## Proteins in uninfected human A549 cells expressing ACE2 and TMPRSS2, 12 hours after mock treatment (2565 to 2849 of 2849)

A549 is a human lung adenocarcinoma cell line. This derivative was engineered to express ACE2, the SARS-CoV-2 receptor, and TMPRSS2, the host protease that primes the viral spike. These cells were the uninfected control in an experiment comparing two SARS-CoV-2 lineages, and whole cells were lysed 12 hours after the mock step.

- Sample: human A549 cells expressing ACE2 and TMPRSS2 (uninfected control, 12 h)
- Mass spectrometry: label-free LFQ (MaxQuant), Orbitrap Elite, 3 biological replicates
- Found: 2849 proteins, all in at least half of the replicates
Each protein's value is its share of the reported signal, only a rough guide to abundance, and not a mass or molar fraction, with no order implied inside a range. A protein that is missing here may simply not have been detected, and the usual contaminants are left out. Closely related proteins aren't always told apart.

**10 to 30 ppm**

| Gene | Protein name |
| --- | --- |
| ABCC4 | ATP-binding cassette sub-family C member 4 |
| AP2S1 | AP-2 complex subunit sigma |
| ARIH2 | E3 ubiquitin-protein ligase ARIH2 |
| BAIAP2 | BAR/IMD domain-containing adapter protein 2 |
| CETN2 | Centrin-2 |
| CHMP6 | Charged multivesicular body protein 6 |
| EHBP1 | EH domain-binding protein 1 |
| FHL2 | Four and a half LIM domains protein 2 |
| FNTA | Protein farnesyltransferase/geranylgeranyltransferase type-1 subunit alpha |
| GOLIM4 | Golgi integral membrane protein 4 |
| H1-5 | Histone H1.5 |
| HDDC2 | 5'-deoxynucleotidase HDDC2 |
| HTRA1 | Serine protease HTRA1 |
| INPP4B | Inositol polyphosphate 4-phosphatase type II |
| IRF3 | Interferon regulatory factor 3 |
| ITCH/WWP1 | E3 ubiquitin-protein ligase Itchy homolog |
| KANK2 | KN motif and ankyrin repeat domain-containing protein 2 |
| LACTB | Serine beta-lactamase-like protein LACTB, mitochondrial |
| LCLAT1 | Lysocardiolipin acyltransferase 1 |
| MELTF | Melanotransferrin |
| MMAB | Corrinoid adenosyltransferase MMAB |
| PACS1 | Phosphofurin acidic cluster sorting protein 1 |
| PAXX | Protein PAXX |
| PHC2 | Polyhomeotic-like protein 2 |
| PIGS | GPI-anchor transamidase component PIGS |
| PPP1R14B | Protein phosphatase 1 regulatory subunit 14B |
| RAP2B | Ras-related protein Rap-2b |
| RHPN2 | Rhophilin-2 |
| SLC44A1 | Choline transporter-like protein 1 |
| SMARCD2/SMARCD3 | SWI/SNF-related matrix-associated actin-dependent regulator of chromatin subfamily D member 2 |
| SNAP29 | Synaptosomal-associated protein 29 |
| TMTC3 | Protein O-mannosyl-transferase TMTC3 |
| TOM1L1 | TOM1-like protein 1 |
| TRMT61A | tRNA (adenine(58)-N(1))-methyltransferase catalytic subunit TRMT61A |
| UBA5 | Ubiquitin-like modifier-activating enzyme 5 |
| UROD | Uroporphyrinogen decarboxylase |
| USP8 | Ubiquitin carboxyl-terminal hydrolase 8 |
| VAC14 | Protein VAC14 homolog |
| WDR46 | WD repeat-containing protein 46 |
| YTHDC2 | 3'-5' RNA helicase YTHDC2 |

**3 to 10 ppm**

| Gene | Protein |
| --- | --- |
| ABCG2 | Broad substrate specificity ATP-binding cassette transporter ABCG2 |
| ACSS2 | Acetyl-coenzyme A synthetase, cytoplasmic |
| ADA | Adenosine deaminase |
| ADGRE5 | Adhesion G protein-coupled receptor E5 |
| ADNP | Activity-dependent neuroprotector homeobox protein |
| AFG2A | ATPase family gene 2 protein homolog A |
| AGL | Glycogen debranching enzyme |
| AGMAT | Guanidino acid hydrolase, mitochondrial |
| AGO2/AGO1/AGO3 | Protein argonaute-2 |
| AIDA | Axin interactor, dorsalization-associated protein |
| ALDH5A1 | Succinate-semialdehyde dehydrogenase, mitochondrial |
| AMIGO2 | Amphoterin-induced protein 2 |
| ANAPC1 | Anaphase-promoting complex subunit 1 |
| ANKHD1 | Ankyrin repeat and KH domain-containing protein 1 |
| ANO6 | Anoctamin-6 |
| APIP | Methylthioribulose-1-phosphate dehydratase |
| APP | Amyloid-beta precursor protein |
| ARFGEF2 | Brefeldin A-inhibited guanine nucleotide-exchange protein 2 |
| ARHGAP17 | Rho GTPase-activating protein 17 |
| ARHGEF2 | Rho guanine nucleotide exchange factor 2 |
| ASDURF | ASNSD1 upstream open reading frame protein |
| ASH2L | Set1/Ash2 histone methyltransferase complex subunit ASH2 |
| ASPSCR1 | Tether containing UBX domain for GLUT4 |
| ATG7 | Ubiquitin-like modifier-activating enzyme ATG7 |
| ATL2 | Atlastin-2 |
| BAZ1A | Bromodomain adjacent to zinc finger domain protein 1A |
| BCKDHA | 2-oxoisovalerate dehydrogenase subunit alpha, mitochondrial |
| BCL2L13 | Bcl-2-like protein 13 |
| BIN1 | Myc box-dependent-interacting protein 1 |
| BRAT1 | Integrator complex assembly factor BRAT1 |
| CAP2 | Adenylyl cyclase-associated protein 2 |
| CBX8 | Chromobox protein homolog 8 |
| CC2D1A | Coiled-coil and C2 domain-containing protein 1A |
| CDC20 | Cell division cycle protein 20 homolog |
| CDIPT | CDP-diacylglycerol--inositol 3-phosphatidyltransferase |
| CDK6 | Cyclin-dependent kinase 6 |
| CDK9 | Cyclin-dependent kinase 9 |
| CDKN2AIP | CDKN2A-interacting protein |
| CENPB | Major centromere autoantigen B |
| CHD1L | Chromodomain-helicase-DNA-binding protein 1-like |
| CHID1 | Chitinase domain-containing protein 1 |
| CIT | Citron Rho-interacting kinase |
| CLASP2 | CLIP-associating protein 2 |
| CNOT2 | CCR4-NOT transcription complex subunit 2 |
| COMMD9 | COMM domain-containing protein 9 |
| COQ3 | Ubiquinone biosynthesis O-methyltransferase, mitochondrial |
| COQ9 | Ubiquinone biosynthesis protein COQ9, mitochondrial |
| CSRP2 | Cysteine and glycine-rich protein 2 |
| CUSTOS | Protein CUSTOS |
| CUX1 | Homeobox protein cut-like 1 |
| CWC27 | Spliceosome-associated protein CWC27 homolog |
| CYB5R1 | NADH-cytochrome b5 reductase 1 |
| DAGLB | Diacylglycerol lipase-beta |
| DBT | Lipoamide acyltransferase component of branched-chain alpha-keto acid dehydrogenase complex, mitochondrial |
| DDI2 | Protein DDI1 homolog 2 |
| DDX50 | ATP-dependent RNA helicase DDX50 |
| DDX55 | ATP-dependent RNA helicase DDX55 |
| DHODH | Dihydroorotate dehydrogenase (quinone), mitochondrial |
| DHRSX | Polyprenol dehydrogenase |
| DHX16 | Pre-mRNA-splicing factor ATP-dependent RNA helicase DHX16 |
| DHX33 | ATP-dependent RNA helicase DHX33 |
| DHX38 | Pre-mRNA-splicing factor ATP-dependent RNA helicase PRP16 |
| DIDO1 | Death-inducer obliterator 1 |
| DIS3L2 | DIS3-like exonuclease 2 |
| DLG1 | Disks large homolog 1 |
| DNAJB4 | DnaJ homolog subfamily B member 4 |
| DNAJC5 | DnaJ homolog subfamily C member 5 |
| DNPEP | Aspartyl aminopeptidase |
| DPF2 | Zinc finger protein ubi-d4 |
| ECHDC1 | Ethylmalonyl-CoA decarboxylase |
| EDC3 | Enhancer of mRNA-decapping protein 3 |
| EHBP1L1 | EH domain-binding protein 1-like protein 1 |
| EIPR1 | EARP and GARP complex-interacting protein 1 |
| ELMO2 | Engulfment and cell motility protein 2 |
| ELP2 | Elongator complex protein 2 |
| EPS15 | Epidermal growth factor receptor substrate 15 |
| ERAL1 | GTPase Era, mitochondrial |
| EXOC6 | Exocyst complex component 6 |
| EXOC8 | Exocyst complex component 8 |
| FAM83H | Protein FAM83H |
| FBXO7 | F-box only protein 7 |
| FNTB | Protein farnesyltransferase subunit beta |
| FOCAD | Focadhesin |
| GAK | Cyclin-G-associated kinase |
| GALK2 | N-acetylgalactosamine kinase |
| GAMT | Guanidinoacetate N-methyltransferase |
| GATAD2A | Transcriptional repressor p66-alpha |
| GNAI1 | Guanine nucleotide-binding protein G(i) subunit alpha-1 |
| GOLGA3 | Golgin subfamily A member 3 |
| GPHN | Gephyrin |
| GPRC5C | G-protein coupled receptor family C group 5 member C |
| GTPBP1 | GTP-binding protein 1 |
| HARS2 | Histidine--tRNA ligase, mitochondrial |
| HBS1L | HBS1-like protein |
| HEATR5A | HEAT repeat-containing protein 5A |
| HEATR6 | HEAT repeat-containing protein 6 |
| HELLS | Lymphoid-specific helicase |
| HIGD1A/HIGD1C | HIG1 domain family member 1A, mitochondrial |
| HPF1 | Histone PARylation factor 1 |
| IFIT5 | Interferon-induced protein with tetratricopeptide repeats 5 |
| INTS9 | Integrator complex subunit 9 |
| ISG15 | Ubiquitin-like protein ISG15 |
| IWS1 | Protein IWS1 homolog |
| KCMF1 | E3 ubiquitin-protein ligase KCMF1 |
| KDSR | 3-ketodihydrosphingosine reductase |
| KIF21A | Kinesin-like protein KIF21A |
| LARP7 | La-related protein 7 |
| LIMD1 | LIM domain-containing protein 1 |
| LNPEP | Leucyl-cystinyl aminopeptidase |
| MAP2K6 | Dual specificity mitogen-activated protein kinase kinase 6 |
| MAP3K20 | Mitogen-activated protein kinase kinase kinase 20 |
| MARK2 | Serine/threonine-protein kinase MARK2 |
| MED1 | Mediator of RNA polymerase II transcription subunit 1 |
| MED12 | Mediator of RNA polymerase II transcription subunit 12 |
| MFAP1 | Microfibrillar-associated protein 1 |
| MICAL2 | [F-actin]-monooxygenase MICAL2 |
| MOCS2 | Molybdopterin synthase catalytic subunit |
| MPHOSPH6 | M-phase phosphoprotein 6 |
| MRPL18 | Large ribosomal subunit protein uL18m |
| MRPS21 | Small ribosomal subunit protein bS21m |
| MRPS26 | Small ribosomal subunit protein mS26 |
| MTFR1 | Mitochondrial fission regulator 1 |
| MTHFS | 5-formyltetrahydrofolate cyclo-ligase |
| MTUS1 | Microtubule-associated tumor suppressor 1 |
| MUC5AC | Mucin-5AC |
| MYLK | Myosin light chain kinase, smooth muscle |
| NARS2 | Asparaginyl-tRNA synthetase |
| NBN | Nibrin |
| NCDN | Neurochondrin |
| NDUFAF2 | NADH dehydrogenase [ubiquinone] 1 alpha subcomplex assembly factor 2 |
| NEDD1 | Protein NEDD1 |
| NELFB | Negative elongation factor B |
| NELFE | Negative elongation factor E |
| NEPRO | Nucleolus and neural progenitor protein |
| NFU1 | NFU1 iron-sulfur cluster scaffold homolog, mitochondrial |
| NOP53 | Ribosome biogenesis protein NOP53 |
| NUDCD2 | NudC domain-containing protein 2 |
| NXN | Nucleoredoxin |
| OARD1 | ADP-ribose glycohydrolase OARD1 |
| OGFOD1 | Prolyl 3-hydroxylase OGFOD1 |
| OXA1L | Mitochondrial inner membrane protein OXA1L |
| OXSM | 3-oxoacyl-[acyl-carrier-protein] synthase, mitochondrial |
| PARP2 | Poly [ADP-ribose] polymerase 2 |
| PCCB | Propionyl-CoA carboxylase beta chain, mitochondrial |
| PDLIM2 | PDZ and LIM domain protein 2 |
| PDZD8 | PDZ domain-containing protein 8 |
| PEX14 | Peroxisomal membrane protein PEX14 |
| PHF6 | PHD finger protein 6 |
| PKN2 | Serine/threonine-protein kinase N2 |
| PLGRKT | Plasminogen receptor (KT) |
| POF1B | Protein POF1B |
| POLR1F | DNA-directed RNA polymerase I subunit RPA43 |
| POLR2C | DNA-directed RNA polymerase II subunit RPB3 |
| PPP1R11 | E3 ubiquitin-protein ligase PPP1R11 |
| PPP1R18 | Phostensin |
| PPP1R9B | Neurabin-2 |
| PRMT7 | Protein arginine N-methyltransferase 7 |
| PTER | N-acetyltaurine hydrolase |
| RAB32 | Ras-related protein Rab-32 |
| RAB8A | Ras-related protein Rab-8A |
| RAD23A | UV excision repair protein RAD23 homolog A |
| RAP1GAP | Rap1 GTPase-activating protein 1 |
| RBM26 | RNA-binding protein 26 |
| RBM34 | RNA-binding protein 34 |
| RBPMS | RNA-binding protein with multiple splicing |
| RHOT1 | Mitochondrial Rho GTPase 1 |
| RIC1 | Guanine nucleotide exchange factor subunit RIC1 |
| RIDA | 2-iminobutanoate/2-iminopropanoate deaminase |
| RIOK1 | Serine/threonine-protein kinase RIO1 |
| RIOX1 | Ribosomal oxygenase 1 |
| RIPK1 | Receptor-interacting serine/threonine-protein kinase 1 |
| RNF40 | E3 ubiquitin-protein ligase BRE1B |
| S100A16 | Protein S100-A16 |
| SAMHD1 | Deoxynucleoside triphosphate triphosphohydrolase SAMHD1 |
| SDSL | Serine dehydratase-like |
| SLC12A7 | Solute carrier family 12 member 7 |
| SMARCD1 | SWI/SNF-related matrix-associated actin-dependent regulator of chromatin subfamily D member 1 |
| SMG9 | Nonsense-mediated mRNA decay factor SMG9 |
| SMOX | Spermine oxidase |
| SPAG7 | Sperm-associated antigen 7 |
| SPATS2 | Spermatogenesis-associated serine-rich protein 2 |
| SPECC1 | Cytospin-B |
| SPINT2 | Kunitz-type protease inhibitor 2 |
| SRP19 | Signal recognition particle 19 kDa protein |
| SRPK2 | SRSF protein kinase 2 |
| STK10 | Serine/threonine-protein kinase 10 |
| STK3/STK4 | Serine/threonine-protein kinase 3 |
| STRN4 | Striatin-4 |
| STX7 | Syntaxin-7 |
| STX8 | Syntaxin-8 |
| TAF7 | Transcription initiation factor TFIID subunit 7 |
| TANC2 | Protein TANC2 |
| TAOK1 | Serine/threonine-protein kinase TAO1 |
| TBC1D10B | TBC1 domain family member 10B |
| TBK1 | Serine/threonine-protein kinase TBK1 |
| TCF20 | Transcription factor 20 |
| TCF25 | Ribosome quality control complex subunit TCF25 |
| TCIRG1 | V-type proton ATPase 116 kDa subunit a 3 |
| TERF2IP | Telomeric repeat-binding factor 2-interacting protein 1 |
| TFCP2/UBP1 | Alpha-globin transcription factor CP2 |
| TFPI2 | Tissue factor pathway inhibitor 2 |
| THADA | tRNA (32-2'-O)-methyltransferase regulator THADA |
| TIMM17B | Mitochondrial import inner membrane translocase subunit Tim17-B |
| TMEM106B | Transmembrane protein 106B |
| TMEM263 | Transmembrane protein 263 |
| TMX4 | Thioredoxin-related transmembrane protein 4 |
| TNFRSF10A | Tumor necrosis factor receptor superfamily member 10A |
| TP53RK | EKC/KEOPS complex subunit TP53RK |
| TRADD | Tumor necrosis factor receptor type 1-associated DEATH domain protein |
| TRMT1L | tRNA (guanine(27)-N(2))-dimethyltransferase |
| TTC27 | Tetratricopeptide repeat protein 27 |
| UBASH3B | Ubiquitin-associated and SH3 domain-containing protein B |
| UBXN7 | UBX domain-containing protein 7 |
| UPF2 | Regulator of nonsense transcripts 2 |
| USP11 | Ubiquitin carboxyl-terminal hydrolase 11 |
| USP36 | Ubiquitin carboxyl-terminal hydrolase 36 |
| VCPIP1 | Deubiquitinating protein VCPIP1 |
| WNK1 | Serine/threonine-protein kinase WNK1 |
| XAB2 | Pre-mRNA-splicing factor SYF1 |
| XPC | DNA repair protein complementing XP-C cells |
| XRCC1 | DNA repair protein XRCC1 |
| YIF1A | Protein YIF1A |
| YIPF6 | Protein YIPF6 |
| ZC3H11A | Zinc finger CCCH domain-containing protein 11A |
| ZFPL1 | Zinc finger protein-like 1 |
| ZNF598 | E3 ubiquitin-protein ligase ZNF598 |

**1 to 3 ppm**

| Gene | Protein name |
| --- | --- |
| AGRN | Agrin |
| ARID1B | AT-rich interactive domain-containing protein 1B |
| ARRB1 | Beta-arrestin-1 |
| ARRB2 | Beta-arrestin-2 |
| ATXN2 | Ataxin-2 |
| BOD1L1 | Biorientation of chromosomes in cell division protein 1-like 1 |
| CC2D1B | Coiled-coil and C2 domain-containing protein 1B |
| CYP2S1 | Cytochrome P450 2S1 |
| GLE1 | mRNA export factor GLE1 |
| KIDINS220 | Kinase D-interacting substrate of 220 kDa |
| NVL | Nuclear valosin-containing protein-like |
| OTUD4 | OTU domain-containing protein 4 |
| POLR3D | DNA-directed RNA polymerase III subunit RPC4 |
| PPIL2 | RING-type E3 ubiquitin-protein ligase PPIL2 |
| PRAG1 | Inactive tyrosine-protein kinase PRAG1 |
| RASSF7 | Ras association domain-containing protein 7 |
| SPAG1 | Sperm-associated antigen 1 |
| YJU2 | Splicing factor YJU2 |

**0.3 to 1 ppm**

| Gene name | Description |
| --- | --- |
| TRRAP | Transformation/transcription domain-associated protein |